Title: Toxoplasma gondii Cof family hydrolase subfamily protein (TGGT1_243910)

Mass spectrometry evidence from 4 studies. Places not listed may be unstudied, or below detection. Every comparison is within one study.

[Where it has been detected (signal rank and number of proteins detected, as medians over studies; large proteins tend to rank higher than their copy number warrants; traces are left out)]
- tachyzoites [no. 680 of 4400 (3 studies, 590 to 960)]
- cultured cells [no. 780 of 2600 (1 study)]

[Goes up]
- Toxoplasma gondii GT1 tachyzoites purified from infected human foreskin fibroblast cultures; iron depletion (deferoxamine) vs control: 1.6-fold (n=3)